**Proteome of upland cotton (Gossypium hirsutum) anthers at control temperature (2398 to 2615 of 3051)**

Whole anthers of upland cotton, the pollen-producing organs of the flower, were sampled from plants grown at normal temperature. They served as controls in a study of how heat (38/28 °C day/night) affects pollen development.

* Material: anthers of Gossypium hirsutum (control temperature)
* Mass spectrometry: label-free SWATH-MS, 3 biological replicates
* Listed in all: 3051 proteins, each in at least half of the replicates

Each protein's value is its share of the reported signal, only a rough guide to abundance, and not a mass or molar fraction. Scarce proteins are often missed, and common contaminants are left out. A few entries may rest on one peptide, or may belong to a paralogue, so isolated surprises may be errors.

| Rank | Gene name | Accession | Protein | Abundance (ppm) |
| --- | --- | --- | --- | --- |
| 2398 | LOC107952069 | A0A1U8NVC3 | COP1-interactive protein 1 | 23 |
| 2399 | LOC107915761 | A0A1U8KI99 | Outer envelope protein 61-like | 23 |
| 2400 | LOC107913202 | A0A1U8K985 | Phosphoglycerate mutase-like protein 4 isoform X4 | 23 |
| 2401 | LMWHSP2 | A8WCV1 | 17.5 kDa class I heat shock protein-like | 23 |
| 2402 | LOC107912459 | A0A1U8K0U5 | Aspartic proteinase NANA, chloroplast | 23 |
| 2403 | LOC107947203 | A0A1U8NE16 | Vacuolar protein sorting-associated protein 26A | 23 |
| 2404 | LOC107904429 | A0A1U8J7H8 | Annexin | 23 |
| 2405 | LOC107933926 | A0A1U8M4J7 | Phosphoacetylglucosamine mutase | 23 |
| 2406 | LOC107958677 | A0A1U8PFL5 | Nuclear pore complex protein NUP43 | 23 |
| 2407 | LOC107939476 | A0A1U8MRY9 | Nudix hydrolase 20, chloroplastic isoform X2 | 23 |
| 2408 | LOC107913821 | A0A1U8K625 | Ubiquitin receptor RAD23 | 23 |
| 2409 | LOC107952913 | A0A1U8NXK8 | histidine--tRNA ligase | 23 |
| 2410 | LOC107922073 | A0A1U8KYC4 | ATP-dependent zinc metalloprotease FTSH, chloroplastic | 23 |
| 2411 | LOC107920345 | A0A1U8KXI2 | Plant intracellular Ras-group-related LRR protein 5 | 23 |
| 2412 | LOC107916207 | A0A1U8KEA5 | ATP citrate synthase | 23 |
| 2413 | A0A1U8M440 | A0A1U8M440 |  | 23 |
| 2414 | LOC107945388 | A0A1U8N6Y9 | Uncharacterized protein isoform X1 | 23 |
| 2415 | LOC107912360 | A0A1U8K4T7 | Pectinesterase | 23 |
| 2416 | LOC107929544 | A0A1U8LST9 | CLP protease regulatory subunit CLPX1, mitochondrial isoform X5 | 23 |
| 2417 | LOC107922802 | A0A1U8L1H0 | Protease Do-like 1, chloroplastic | 23 |
| 2418 | LOC107927818 | A0A1U8LIK8 | Protein XAP5 CIRCADIAN TIMEKEEPER isoform X2 | 23 |
| 2419 | A0A1U8KYQ0 | A0A1U8KYQ0 |  | 23 |
| 2420 | LOC107886394 | A0A1U8HPC7 | Lon protease homolog 2, peroxisomal | 23 |
| 2421 | LOC107938269 | A0A1U8MMV7 | SEC12-like protein 2 | 23 |
| 2422 | LOC107962101 | A0A1U8PU73 | Glycerol-3-phosphate dehydrogenase [NAD(+)] | 22 |
| 2423 | LOC107906317 | A0A1U8JEQ5 | Transmembrane 9 superfamily member | 22 |
| 2424 | LOC107958831 | A0A1U8PJ24 | Pectinesterase inhibitor 3 | 22 |
| 2425 | LOC107943466 | A0A1U8N4D2 | Nuclear pore complex protein NUP155 | 22 |
| 2426 | LOC107908581 | A0A1U8JLZ3 | serine--tRNA ligase | 22 |
| 2427 | LOC107939038 | A0A1U8MQJ7 | Far upstream element-binding protein 2 | 22 |
| 2428 | LOC107920416 | A0A1U8KXT7 | Isocitrate dehydrogenase [NADP] | 22 |
| 2429 | LOC107945099 | A0A1U8N977 | SEC1 family transport protein SLY1 | 22 |
| 2430 | LOC107891499 | A0A1U8I0P9 | Arogenate dehydratase | 22 |
| 2431 | LOC107950764 | A0A1U8NQT9 | Acyl carrier protein | 22 |
| 2432 | COMT2 | E4W5X9 | Caffeic acid 3-O-methyltransferase | 22 |
| 2433 | LOC107912346 | A0A1U8K5T7 | Zinc finger BED domain-containing protein DAYSLEEPER isoform X2 | 22 |
| 2434 | LOC107908864 | A0A1U8JMY2 | Thioredoxin domain-containing protein 9 homolog | 22 |
| 2435 | LOC107958748 | A0A1U8PFT0 | Uncharacterized protein isoform X1 | 22 |
| 2436 | LOC107930037 | A0A1U8LV19 | Elicitor-responsive protein 3 isoform X1 | 22 |
| 2437 | LOC107898974 | A0A1U8IUE7 | Uncharacterized protein isoform X5 | 22 |
| 2438 | Rac3 | Q56D12 | ROP4 | 22 |
| 2439 | LOC107953604 | A0A1U8P267 | 4a-hydroxytetrahydrobiopterin dehydratase | 22 |
| 2440 | LOC107953524 | A0A1U8NZN8 | Zinc finger CCCH domain-containing protein 14 | 22 |
| 2441 | A0A1U8KBH4 | A0A1U8KBH4 |  | 22 |
| 2442 | LOC107936204 | A0A1U8MFS0 | Pleckstrin homology domain-containing protein 1-like | 22 |
| 2443 | LOC107953693 | A0A1U8P026 | Thylakoid lumenal 16.5 kDa protein, chloroplastic | 22 |
| 2444 | LOC107898633 | A0A1U8INC3 | Urease | 22 |
| 2445 | LOC107936155 | A0A1U8MBU8 | LOW QUALITY PROTEIN: UDP-N-acetylmuramoylalanine--D-glutamate ligase | 22 |
| 2446 | GRPL2 | Q0PW29 | UDP-arabinopyranose mutase | 22 |
| 2447 | LOC107909395 | A0A1U8JQ32 | Protein AE7-like 1 | 22 |
| 2448 | LOC107912664 | A0A1U8K1S9 | 3-hydroxyisobutyryl-CoA hydrolase | 22 |
| 2449 | LOC107888168 | A0A1U8HP18 | Thaumatin-like protein 1b | 22 |
| 2450 | LOC107910365 | B7TY13 | Floral homeotic protein PMADS 2-like | 22 |
| 2451 | LOC107918501 | A0A1U8KS76 | PsbP domain-containing protein 6, chloroplastic | 21 |
| 2452 | LOC107892005 | A0A1U8I2J6 | UDP-arabinopyranose mutase | 21 |
| 2453 | LOC107930954 | A0A1U8LUL1 | Probable calcium-binding protein CML27 | 21 |
| 2454 | LOC107886462 | A0A1U8HIN7 | REF/SRPP-like protein At1g67360 | 21 |
| 2455 | LOC107946256 | A0A1U8NAH2 | ALBINO3-like protein 1, chloroplastic | 21 |
| 2456 | LOC107933510 | A0A1U8M344 | LOW QUALITY PROTEIN: polyadenylate-binding protein-interacting protein 12 | 21 |
| 2457 | LOC107928354 | A0A1U8LKB2 | LOW QUALITY PROTEIN: alcohol dehydrogenase-like 6 | 21 |
| 2458 | LOC107932487 | A0A1U8LZM9 | Ferredoxin | 21 |
| 2459 | LOC107945654 | A0A1U8NB84 | Phosphomannomutase | 21 |
| 2460 | LOC107906960 | A0A1U8JH41 | Probable transcriptional regulatory protein At2g25830 | 21 |
| 2461 | LOC107914295 | A0A1U8KDB3 | Splicing factor 3B subunit 4 | 21 |
| 2462 | LOC107923952 | A0A1U8L936 | Actin-related protein 2/3 complex subunit 5 | 21 |
| 2463 | LOC107891680 | A0A1U8I1B0 | Beta-glucosidase BoGH3B | 21 |
| 2464 | LOC107963908 | A0A1U8PXR5 | ABC transporter F family member 1 | 21 |
| 2465 | LOC107932396 | A0A1U8M2I4 | Serine/threonine-protein phosphatase 2A 65 kDa regulatory subunit A beta isoform-like | 21 |
| 2466 | LOC107913777 | A0A1U8K5W6 | Urease accessory protein G | 21 |
| 2467 | LOC107897011 | A0A1U8IN58 | 5'-nucleotidase SurE-like | 21 |
| 2468 | LOC107929365 | A0A1U8LSR0 | Uncharacterized protein isoform X2 | 21 |
| 2469 | LOC107939441 | A0A1U8MN65 | Pyruvate dehydrogenase E1 component subunit beta | 21 |
| 2470 | LOC107933603 | A0A1U8M6R4 | Protein ROOT HAIR DEFECTIVE 3 homolog | 21 |
| 2471 | LOC107888983 | A0A1U8HRY4 | Plastid-lipid-associated protein, chloroplastic | 21 |
| 2472 | LOC107917789 | A0A1U8KJF7 | Eukaryotic translation initiation factor 4B2 | 21 |
| 2473 | LOC107954190 | A0A1U8P498 | ABC transporter G family member 31 isoform X1 | 21 |
| 2474 | SMT1 | Q2QDF7 | Methyltransferase | 21 |
| 2475 | LOC107950550 | A0A1U8NQ09 | Binding partner of ACD11 1 | 21 |
| 2476 | LOC107932304 | A0A1U8M290 | Coiled-coil domain-containing protein 124 | 20 |
| 2477 | LOC107945119 | A0A1U8N671 | L-galactose dehydrogenase | 20 |
| 2478 | LOC107931676 | A0A1U8LWZ5 | CBS domain-containing protein CBSX1, chloroplastic isoform X2 | 20 |
| 2479 | LOC107891002 | A0A1U8I5U3 | glutathione transferase | 20 |
| 2480 | LOC107891639 | A0A1U8I153 | AP-2 complex subunit alpha | 20 |
| 2481 | LOC107941165 | C0KDV7 | Tubulin beta chain | 20 |
| 2482 | LOC107914617 | A0A1U8KEE3 | Lysine--tRNA ligase | 20 |
| 2483 | LOC107930926 | A0A1U8LUG7 | Long-chain-fatty-acid--CoA ligase | 20 |
| 2484 | LOC107894156 | A0A1U8I9H6 | Universal stress protein PHOS34 | 20 |
| 2485 | A0A1U8HS58 | A0A1U8HS58 |  | 20 |
| 2486 | LOC107892335 | A0A1U8I3T0 | DUF7906 domain-containing protein | 20 |
| 2487 | LOC107893398 | A0A1U8IC60 | Ran-binding protein 1 homolog a | 20 |
| 2488 | LOC107962338 | A0A1U8PSM7 | sarcosine oxidasee (formaldehyde-forming) | 20 |
| 2489 | LOC107888802 | A0A1U8HRA6 | DNA damage-repair/toleration protein DRT102 | 20 |
| 2490 | A0A1U8IN20 | A0A1U8IN20 |  | 20 |
| 2491 | LOC107958648 | A0A1U8PIC4 | Structural maintenance of chromosomes protein | 20 |
| 2492 | LOC107888145 | A0A1U8HWN7 | Protein LURP-one-related 10 | 20 |
| 2493 | LOC107947382 | A0A1U8NI53 | fructose-bisphosphatase | 20 |
| 2494 | LOC107936145 | A0A1U8MFG7 | Pre-mRNA-processing factor 19 | 20 |
| 2495 | LOC107942029 | A0A1U8MWE0 | 50S ribosomal protein L25 | 20 |
| 2496 | LOC107907437 | A0A1U8JPR5 | Serine-threonine kinase receptor-associated protein | 20 |
| 2497 | LOC107929017 | A0A1U8LMK6 | Splicing factor 3B subunit 1-like | 20 |
| 2498 | LOC107951232 | A0A1U8NRR5 | DExH-box ATP-dependent RNA helicase DExH14 isoform X1 | 19 |
| 2499 | LOC107905335 | A0A1U8JGP4 | GDSL esterase/lipase At5g03820 | 19 |
| 2500 | A0A1U8INB3 | A0A1U8INB3 |  | 19 |
| 2501 | LOC107951883 | A0A1U8NU97 | Uncharacterized protein | 19 |
| 2502 | LOC107910311 | A0A1U8JZ88 | Cytochrome b5 | 19 |
| 2503 | LOC107936127 | A0A1U8MFD6 | Uncharacterized protein | 19 |
| 2504 | LOC107957255 | A0A1U8PAP1 | Digalactosyldiacylglycerol synthase 2, chloroplastic | 19 |
| 2505 | LOC107886997 | A0A1U8HTD2 | methylmalonate-semialdehyde dehydrogenase (CoA acylating) | 19 |
| 2506 | A0A1U8M5F4 | A0A1U8M5F4 |  | 19 |
| 2507 | LOC107893116 | A0A1U8ICL1 | Large ribosomal subunit protein uL3c | 19 |
| 2508 | LOC107928954 | A0A1U8LMH0 | Beta-ureidopropionase | 19 |
| 2509 | LOC107889515 | A0A1U8HZS4 | Protein QUIRKY-like | 19 |
| 2510 | LOC107911639 | A0A1U8JXK2 | DUF4057 domain-containing protein | 19 |
| 2511 | LOC107927325 | A0A1U8LKA4 | Acetolactate synthase small subunit 2, chloroplastic | 19 |
| 2512 | LOC107933579 | A0A1U8M709 | Protein ABCI7, chloroplastic | 19 |
| 2513 | LOC107932874 | A0A1U8M113 | Complex III subunit II | 19 |
| 2514 | LOC107954103 | A0A1U8P1H1 | Protein TOC75-3, chloroplastic | 19 |
| 2515 | LOC107961824 | A0A1U8PT72 | Ornithine aminotransferase | 19 |
| 2516 | LOC107949505 | A0A1U8NKY9 | 2-C-methyl-D-erythritol 2,4-cyclodiphosphate synthase | 19 |
| 2517 | LOC107952885 | A0A1U8NZQ7 | Succinate--CoA ligase [ADP-forming] subunit beta, mitochondrial | 19 |
| 2518 | LOC107938341 | A0A1U8MJG8 | Actin-related protein 7 | 19 |
| 2519 | LOC107906191 | A0A1U8JE66 | L-ascorbate peroxidase | 19 |
| 2520 | LOC107931196 | A0A1U8LYZ3 | T-complex protein 1 subunit eta | 19 |
| 2521 | LOC107958208 | A0A1U8PGR2 | Protein FREE1 | 19 |
| 2522 | LOC107919948 | A0A1U8KQZ5 | Probable manganese-transporting ATPase PDR2 | 18 |
| 2523 | LOC107939312 | A0A1U8MRH2 | GDSL esterase/lipase At5g62930 isoform X2 | 18 |
| 2524 | LOC107928902 | A0SEK9 | Putative retinoblastoma binding protein | 18 |
| 2525 | LOC107945767 | A0A1U8NBQ3 | Biogenesis of lysosome-related organelles complex 1 subunit 2-like | 18 |
| 2526 | LOC107929922 | A0A1U8LUP3 | Protein FATTY ACID EXPORT 2, chloroplastic | 18 |
| 2527 | LOC107948371 | A0A1U8NH43 | Translin | 18 |
| 2528 | LOC107937143 | D2D329 | Superoxide dismutase [Cu-Zn] | 18 |
| 2529 | LOC107897219 | A0A1U8IIZ0 | Serine-threonine kinase receptor-associated protein | 18 |
| 2530 | LOC107900808 | A0A1U8J093 | RGG repeats nuclear RNA binding protein A | 18 |
| 2531 | LOC107939646 | A0A1U8MNV5 | Histone H2A | 18 |
| 2532 | LOC107889602 | A0A1U8I047 | 60S ribosomal protein L12-3 | 18 |
| 2533 | LOC107920363 | A0A1U8KSU1 | Rubisco accumulation factor 1.1, chloroplastic | 18 |
| 2534 | LOC107924257 | A0A1U8L9Q3 | Purple acid phosphatase | 18 |
| 2535 | LOC107959162 | A0A1U8PHG1 | Neutral ceramidase | 18 |
| 2536 | LOC107928365 | A0A1U8LKE8 | Bifunctional aspartokinase/homoserine dehydrogenase 2, chloroplastic | 18 |
| 2537 | LOC107953790 | A0A1U8P3B5 | Nucleoid-associated protein At4g30620, chloroplastic | 18 |
| 2538 | LOC107937574 | A0A1U8MGJ5 | Plastocyanin | 18 |
| 2539 | LOC107933744 | A0A1U8M3Y7 | DNA-binding protein S1FA | 18 |
| 2540 | LOC107928199 | A0A1U8LN28 | Large ribosomal subunit protein uL22c | 18 |
| 2541 | LOC107904382 | A0A1U8J7C3 | Protein farnesyltransferase/geranylgeranyltransferase type-1 subunit alpha | 18 |
| 2542 | LOC107941263 | A0A1U8MXJ4 | UDP-glucuronate decarboxylase | 18 |
| 2543 | LOC107941030 | A0A1U8MT48 | DUF7894 domain-containing protein | 18 |
| 2544 | LOC107897068 | A0A1U8IPW6 | Malate dehydrogenase | 18 |
| 2545 | LOC107900994 | A0A1U8IW47 | Conserved oligomeric Golgi complex subunit 3 | 18 |
| 2546 | LOC107917857 | A0A1U8KPR9 | Septum site-determining protein minD homolog, chloroplastic | 17 |
| 2547 | LOC107932790 | A0A1U8M0P9 | Lactoylglutathione lyase | 17 |
| 2548 | LOC107898675 | A0A1U8ING9 | Protein OSB3, chloroplastic/mitochondrial | 17 |
| 2549 | LOC107904862 | A0A1U8J958 | Quinone oxidoreductase-like protein 2 homolog | 17 |
| 2550 | LOC107915282 | A0A1U8KG57 | Nudix hydrolase 16, mitochondrial isoform X2 | 17 |
| 2551 | LOC107963840 | A0A1U8PXE7 | 6-phosphofructo-2-kinase/fructose-2, 6-bisphosphatase isoform X1 | 17 |
| 2552 | LOC107918176 | A0A1U8KQB4 | 7,8-dihydroneopterin aldolase | 17 |
| 2553 | LOC107910526 | A0A1U8JYQ5 | Novel plant SNARE 13 | 17 |
| 2554 | LOC107895001 | A0A1U8IIE5 | Translation initiation factor eIF2B subunit epsilon | 17 |
| 2555 | MPK6 | A0A0A7R535 | Mitogen-activated protein kinase | 17 |
| 2556 | LOC107937312 | A0A1U8MFP2 | Serine-aspartate repeat-containing protein F | 17 |
| 2557 | LOC107953925 | A0A1U8P3E3 | ATP-dependent Clp protease proteolytic subunit | 17 |
| 2558 | LOC107934682 | A0A1U8MAS1 | Protein transport protein Sec61 subunit alpha | 17 |
| 2559 | LOC107899050 | A0A1U8IPZ6 | Guanine nucleotide-binding protein subunit beta-like protein | 17 |
| 2560 | LOC107908136 | A0A1U8JKR3 | Pectinesterase | 17 |
| 2561 | LOC107934852 | A0A1U8MBD0 | Protein transport protein SEC23 | 17 |
| 2562 | LOC107909031 | A0A1U8JNP4 | Porphobilinogen deaminase, chloroplastic | 17 |
| 2563 | LOC107952958 | A0A1U8NXQ6 | L-ascorbate peroxidase | 17 |
| 2564 | LOC107904415 | A0A1U8J7F0 | FAS1 domain-containing protein SELMODRAFT_448915 | 17 |
| 2565 | LOC107928250 | A0A1U8LP16 | Single-stranded DNA-binding protein WHY2, mitochondrial | 17 |
| 2566 | LOC107947556 | A0A1U8NI32 | Stress-related protein | 17 |
| 2567 | LOC107938717 | A0A1U8MPA3 | UDP-glycosyltransferase 92A1 isoform X1 | 17 |
| 2568 | LOC107947254 | A0A1U8NE91 | protein-serine/threonine phosphatase | 17 |
| 2569 | LOC107957790 | A0A1U8PCF4 | Uncharacterized protein isoform X1 | 17 |
| 2570 | LOC107928130 | A0A1U8LJL7 | Iron-sulfur cluster co-chaperone protein HscB, mitochondrial-like | 17 |
| 2571 | LOC107946699 | A0A1U8NF77 | (S)-ureidoglycine aminohydrolase isoform X1 | 17 |
| 2572 | A0A1U8J6G0 | A0A1U8J6G0 |  | 17 |
| 2573 | LOC107921291 | A0A1U8KW55 | 66 kDa stress protein | 17 |
| 2574 | LOC107932666 | A0A1U8M065 | Elongation factor 2 | 17 |
| 2575 | LOC107938025 | A0A1U8MI79 | Calnexin homolog | 17 |
| 2576 | LOC107962691 | A0A1U8PU36 | Vacuolar protein sorting-associated protein 32 homolog 2 | 17 |
| 2577 | LOC107962806 | A0A1U8PUJ6 | Acyl-[acyl-carrier-protein] hydrolase | 17 |
| 2578 | LOC107899184 | A0A1U8IV75 | Uncharacterized protein | 16 |
| 2579 | LOC107914343 | A0A1U8KCM9 | Calcium-transporting ATPase | 16 |
| 2580 | LOC107908472 | A0A1U8JS80 | 60S ribosomal protein L13a-4 | 16 |
| 2581 | LOC107946090 | A0A1U8N9K2 | SWIM-type domain-containing protein | 16 |
| 2582 | A0A1U8MY55 | A0A1U8MY55 |  | 16 |
| 2583 | LOC107950468 | A0A1U8NS78 | non-specific serine/threonine protein kinase | 16 |
| 2584 | LOC107943114 | A0A1U8MZY4 | Pectinesterase inhibitor 10 | 16 |
| 2585 | LOC107958155 | A0A1U8PGK0 | Probable isoaspartyl peptidase/L-asparaginase 2 | 16 |
| 2586 | LOC107958670 | A0A1U8PFR3 | 40S ribosomal protein S27 | 16 |
| 2587 | LOC107942356 | A0A1U8MXD4 | Protein SGT1 homolog | 16 |
| 2588 | A0A1U8PXC9 | A0A1U8PXC9 |  | 16 |
| 2589 | LOC107924256 | A0A1U8L672 | Bromodomain-containing protein 4 | 16 |
| 2590 | LOC107954798 | A0A1U8P4E1 | 4-hydroxy-tetrahydrodipicolinate reductase | 16 |
| 2591 | LOC107957301 | A0A1U8PDD8 | Clathrin heavy chain | 16 |
| 2592 | LOC107925873 | A0A1U8LFE3 | WD repeat-containing protein 70 | 16 |
| 2593 | A0A1U8MSF4 | A0A1U8MSF4 |  | 16 |
| 2594 | LOC107933242 | A0A1U8M5F5 | Protein pleiotropic regulatory locus 1 | 16 |
| 2595 | LOC107908166 | A0A1U8JKV0 | Subtilisin-like protease SBT4.15 isoform X1 | 16 |
| 2596 | LOC107957634 | A0A1U8PBV1 | Cytochrome c | 16 |
| 2597 | LOC107910614 | A0A1U8JUU1 | Chaperone protein DnaJ isoform X1 | 16 |
| 2598 | LOC107918117 | A0A1U8KL17 | DnaJ homolog subfamily B member 13 | 16 |
| 2599 | LOC107937214 | A0A1U8MIZ1 | Serine/threonine-protein phosphatase | 16 |
| 2600 | LOC107948540 | A0A1U8NIB6 | AP-1 complex subunit gamma | 16 |
| 2601 | LOC107931074 | A0A1U8LUU8 | Vesicle transport protein | 16 |
| 2602 | LOC107905681 | A0A1U8JC30 | Fumarylacetoacetase | 16 |
| 2603 | LOC107922988 | A0A1U8L1X5 | Pectin acetylesterase | 16 |
| 2604 | LOC107947034 | A0A1U8NGC4 | LOW QUALITY PROTEIN: nuclear pore complex protein NUP98A | 16 |
| 2605 | LOC107945474 | A0A1U8N797 | Uncharacterized protein | 15 |
| 2606 | LOC107922786 | A0A1U8L5P0 | Uncharacterized protein | 15 |
| 2607 | LOC107900472 | D2D325 | Heat shock protein 70 | 15 |
| 2608 | LOC107904306 | A0A1U8J6Z7 | Nucleolar and coiled-body phosphoprotein 1 | 15 |
| 2609 | LOC107919774 | A0A1U8KQ89 | Late embryogenesis abundant protein, group 3 | 15 |
| 2610 | LOC107904796 | A0A1U8JES3 | Protein unc-13 homolog | 15 |
| 2611 | LOC107922521 | A0A1U8L4R3 | Ribonuclease P protein subunit p25-like protein isoform X1 | 15 |
| 2612 | LOC107933140 | A0A1U8M5I1 | Autophagy-related protein 101 | 15 |
| 2613 | LOC107895466 | A0A1U8IK39 | asparagine--tRNA ligase | 15 |
| 2614 | LOC107927254 | A0A1U8LGN6 | RNA helicase | 15 |
| 2615 | LOC107962740 | A0A1U8PUA3 | Sugar transport protein 14 | 15 |